Cell-surface glycoproteins of human MM1S multiple myeloma cells (1 to 223 of 2907)

MM1S is a human multiple myeloma cell line derived from a patient's peripheral blood. Surface glycoproteins on intact cells were tagged by periodate oxidation of their glycans and coupling to biocytin hydrazide, then enriched on neutravidin beads and digested on the beads. The work aimed to find surface targets for cellular immunotherapy in high-risk myeloma, with CD70, the ligand of CD27, as the lead candidate.

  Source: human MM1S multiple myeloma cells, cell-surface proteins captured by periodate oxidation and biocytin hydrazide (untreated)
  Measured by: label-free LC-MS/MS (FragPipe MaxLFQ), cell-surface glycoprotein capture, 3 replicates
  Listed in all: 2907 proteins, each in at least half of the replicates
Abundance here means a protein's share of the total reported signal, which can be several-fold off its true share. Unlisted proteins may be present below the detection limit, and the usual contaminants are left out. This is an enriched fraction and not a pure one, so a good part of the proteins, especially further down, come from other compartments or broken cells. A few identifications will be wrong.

1. CD44: 2%
2. SLC1A5: 1.6%
3. SELPLG: 1.6%
4. HLA-B: 1.3%
5. ACTG1: 1.3%
6. HLA-A: 1.2%
7. SLC1A4: 0.98%
8. ICAM3: 0.92%
9. CD48: 0.91%
10. TUBA1C: 0.83%
11. BST2: 0.81%
12. B2M: 0.68%
13. SLC25A5: 0.64%
14. TUBA4A: 0.63%
15. ATP1B3: 0.63%
16. SLC3A2: 0.6%
17. TUBB: 0.58%
18. CD47: 0.58%
19. HSP90AB1: 0.54%
20. H2AC21: 0.54%
21. CD53: 0.53%
22. CLIC1: 0.5%
23. SEMA4A: 0.5%
24. HSP90B1: 0.46%
25. HLA-DRA: 0.45%
26. TXNDC5: 0.45%
27. RPS27A: 0.44%
28. BSG: 0.41%
29. EEF1A1P5: 0.4%
30. SDC1: 0.4%
31. F11R: 0.38%
32. H2BC12: 0.37%
33. CANX: 0.36%
34. ITGB7: 0.35%
35. HSPA5: 0.34%
36. ARF1: 0.32%
37. HM13: 0.3%
38. CD59: 0.26%
39. GAPDH: 0.26%
40. HLA-DRB1: 0.25%
41. EEF1A1: 0.25%
42. RPL18: 0.25%
43. SLC7A5: 0.25%
44. MAN2A1: 0.25%
45. EVI2B: 0.25%
46. TFRC: 0.24%
47. H2AZ1: 0.24%
48. RPS2: 0.24%
49. ITGA4: 0.23%
50. RPL14: 0.23%
51. CALR: 0.23%
52. EVI2A: 0.23%
53. RPL7: 0.22%
54. MCCC1: 0.22%
55. RPN1: 0.22%
56. RPL19: 0.22%
57. PDIA3: 0.21%
58. HSPD1: 0.21%
59. TMT1A: 0.21%
60. RPN2: 0.21%
61. MYH9: 0.21%
62. HYOU1: 0.21%
63. CD82: 0.21%
64. SLC30A1: 0.2%
65. TUFM: 0.2%
66. RAN: 0.2%
67. RPS3: 0.2%
68. H3C15: 0.2%
69. TUBB4A: 0.2%
70. LAMP2: 0.2%
71. SSR1: 0.2%
72. RPL13: 0.19%
73. ATP5F1A: 0.19%
74. TUBB2B: 0.19%
75. VIM: 0.19%
76. P4HB: 0.19%
77. H1-4: 0.18%
78. DSG2: 0.18%
79. RAC2: 0.18%
80. CD28: 0.18%
81. RPS16: 0.18%
82. RPS24: 0.17%
83. RPL31: 0.17%
84. CLPTM1L: 0.17%
85. CD46: 0.16%
86. RPL27A: 0.16%
87. HSP90AA1: 0.16%
88. ST14: 0.16%
89. ANXA6: 0.16%
90. RPL11: 0.16%
91. EEF1G: 0.16%
92. H3-7: 0.16%, seen in 2 of 3
93. RPS9: 0.16%
94. CLTC: 0.16%
95. RPL17: 0.16%
96. RPS26: 0.16%
97. ROR2: 0.16%
98. RPLP0: 0.15%
99. PHB2: 0.15%
100. RPL9: 0.15%
101. RPL4: 0.15%
102. PHB1: 0.15%
103. RPS7: 0.15%
104. RAB1A: 0.15%
105. PPIA: 0.15%
106. HNRNPU: 0.15%
107. RPL26: 0.14%
108. RPL3: 0.14%
109. PODXL: 0.14%
110. XRCC5: 0.14%
111. RPL6: 0.14%
112. GANAB: 0.14%
113. RPS3A: 0.14%
114. RPS6: 0.14%
115. SLC25A3: 0.14%
116. ANP32B: 0.14%
117. ATP1A1: 0.14%
118. C1QBP: 0.13%
119. RPL23: 0.13%
120. RPS27: 0.13%
121. SEC11C: 0.13%
122. SLC38A5: 0.13%
123. LRPPRC: 0.13%
124. RPS8: 0.13%
125. IDH2: 0.13%
126. PPIB: 0.13%
127. HSPA8: 0.12%
128. RPL13A: 0.12%
129. PARP1: 0.12%
130. RAB10: 0.12%
131. SLC2A1: 0.12%
132. LAMP1: 0.12%
133. ICAM2: 0.12%
134. VDAC1: 0.12%
135. PFN1: 0.12%
136. NPM1: 0.12%
137. LBR: 0.12%
138. PRNP: 0.11%
139. CADM1: 0.11%
140. HNRNPC: 0.11%
141. DDOST: 0.11%
142. CFL1: 0.11%
143. SLAMF7: 0.11%
144. RPS15A: 0.11%
145. CD38: 0.11%
146. MT-CO2: 0.11%
147. NOP56: 0.11%
148. MPZL1: 0.11%
149. LMAN1: 0.11%
150. ENO1: 0.11%
151. RPS4X: 0.11%
152. CD9: 0.11%
153. SLC25A4: 0.11%
154. RAP1B: 0.11%
155. PLXNC1: 0.11%
156. MSN: 0.11%
157. SLC44A1: 0.1%
158. STT3A: 0.1%
159. HNRNPH1: 0.1%
160. RPLP2: 0.1%
161. HSPA9: 0.1%
162. ATP5F1B: 0.1%
163. HNRNPA2B1: 0.1%
164. SPCS3: 0.1%
165. SLAMF6: 0.1%
166. RPLP1: 0.1%, seen in 2 of 3
167. RPS27L: 0.1%
168. ITGB1: 0.1%
169. HNRNPM: 0.1%
170. CAND1: 0.099%
171. HSPE1: 0.099%
172. HLA-C: 0.099%
173. HSD17B12: 0.098%
174. PTPN6: 0.098%
175. SLC4A2: 0.097%
176. RAB1B: 0.097%
177. HNRNPF: 0.096%
178. MACROH2A1: 0.096%
179. FBL: 0.095%
180. TGS1: 0.095%, seen in 2 of 3
181. PABPC4: 0.095%
182. NNT: 0.094%
183. RPS18: 0.094%
184. GGT1: 0.092%
185. CORO1A: 0.092%
186. EEF1B2: 0.091%
187. EPRS1: 0.09%
188. TUBB3: 0.088%
189. SSBP1: 0.088%
190. M6PR: 0.087%
191. H2AC18: 0.087%
192. NPTN: 0.087%
193. IGSF8: 0.087%
194. DHX15: 0.087%
195. IQGAP1: 0.087%
196. MYL6: 0.086%
197. RPS14: 0.085%
198. HELLS: 0.085%
199. ALCAM: 0.085%
200. GSTP1: 0.084%
201. DDX21: 0.083%
202. TECR: 0.083%
203. YWHAE: 0.083%
204. PRDX3: 0.083%
205. PKM: 0.083%
206. LMAN2: 0.082%
207. RPS13: 0.082%
208. SLC25A6: 0.082%, seen in 2 of 3
209. RACK1: 0.082%
210. SPCS2: 0.081%
211. RPL35A: 0.081%
212. ANXA2: 0.081%
213. EEF2: 0.081%
214. RPL38: 0.081%
215. PRPF8: 0.08%
216. NECTIN1: 0.08%
217. SSR4: 0.08%
218. VDAC3: 0.08%
219. PCCB: 0.079%
220. PRDX4: 0.079%
221. UQCRC1: 0.079%
222. RPS11: 0.078%
223. MFGE8: 0.078%

CD44, the amino acid transporters SLC1A5 and SLC1A4, PSGL-1 (SELPLG), HLA class I, ICAM3 and CD48 dominate, a typical leukocyte surface repertoire; integrin beta-7 and syndecan-1 (CD138) are also prominent. Abundant cytoskeletal, histone and ER chaperone proteins reflect intracellular carry-over that any surface capture retains to some degree.